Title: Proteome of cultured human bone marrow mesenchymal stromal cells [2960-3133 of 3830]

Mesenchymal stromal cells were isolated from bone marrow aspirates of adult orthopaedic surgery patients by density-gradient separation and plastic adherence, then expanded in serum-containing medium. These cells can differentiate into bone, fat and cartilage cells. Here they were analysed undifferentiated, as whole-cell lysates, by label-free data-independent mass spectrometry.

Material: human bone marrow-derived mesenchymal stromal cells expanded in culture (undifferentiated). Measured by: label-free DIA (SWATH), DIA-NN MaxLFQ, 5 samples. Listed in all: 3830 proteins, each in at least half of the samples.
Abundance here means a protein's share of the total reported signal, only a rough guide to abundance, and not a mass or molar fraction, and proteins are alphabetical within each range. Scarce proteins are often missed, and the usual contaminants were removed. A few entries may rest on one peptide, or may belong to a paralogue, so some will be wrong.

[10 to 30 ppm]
- AAK1
- ABCC3
- ABHD12
- ABR
- ABRAXAS2
- ADAMTSL4
- ALG6
- ANKH
- AOX1
- APLP2
- ARFGAP3
- ARGLU1
- ARMC1
- ARMC8
- ATG7
- ATP2C1
- BICD2
- BOP1
- BPNT1
- CALHM2
- CD2BP2
- CDC42EP3
- CDC42EP4
- CDK9
- CHMP1B
- CHMP2B
- COG6
- COMP
- CSF1
- CUL1
- CWH43
- DAPK3
- DCUN1D1
- DDB2
- DDX24
- DECR2
- DERA
- DES
- DGUOK
- DIS3
- DNAJB2
- DOCK1
- EARS2
- EMG1
- ENPP1
- EPM2AIP1
- ERAP2
- ERMP1
- FBLN5
- FBXL20
- FITM2
- FKBP15
- FLRT2
- FMR1
- FTO
- FZD1
- GALM
- GCLC
- GGCX
- GHDC
- GID8
- GOLGA7
- GPT2
- HARS2
- HEATR1
- HECTD1
- HRAS
- IKBKG
- JCAD
- KDELR1
- KIAA1217
- KIAA1671
- LDAH
- LGALS8
- LHPP
- LLGL1
- LRRC40
- LRRC57
- LSG1
- LZTFL1
- MAK16
- MBD2
- MCM6
- ME3
- MED14
- MMAB
- MRPL16
- MRPL2
- MRPS14
- MVD
- MYO18A
- NAA50
- NDUFA3
- NDUFB6
- NID2
- NLRX1
- NSA2
- NT5C
- NT5DC2
- NUP153
- NUP58
- NXF1
- OS9
- OSBPL3
- OSBPL5
- OSGEP
- P4HA3
- PEX5
- PIGS
- PIN1
- PKLR
- PLCB3
- PLCD3
- PLIN2
- PLSCR1
- PLXNA1
- POLR1C
- POLR2C
- PPIE
- PPIL4
- PPP6C
- PRPF4
- PUM3
- PYM1
- QSOX1
- RABAC1
- RABEP1
- RABGGTA
- RELCH
- RHBDD1
- RHOA
- RILPL1
- RPS6KA3
- RPTOR
- RRP12
- SEMA7A
- SEPTIN5
- SLC27A4
- SLC38A10
- SLC6A6
- SMARCE1
- SMPD4
- SOD3
- SP100
- SPART
- SPATS2L
- SRP19
- SRRM1
- STEAP4
- STX2
- SURF1
- SYNM
- TBC1D2
- TGFB1
- TIMM29
- TMEM128
- TMEM87A
- TP53RK
- TRAPPC1
- TRIM21
- TRIM22
- TTC7A
- TUBA1C
- TWSG1
- UFSP2
- USP15
- VPS37C
- VPS39
- WDR11
- WDR82
- WRNIP1
- ZFPL1
- ZPR1
- ZW10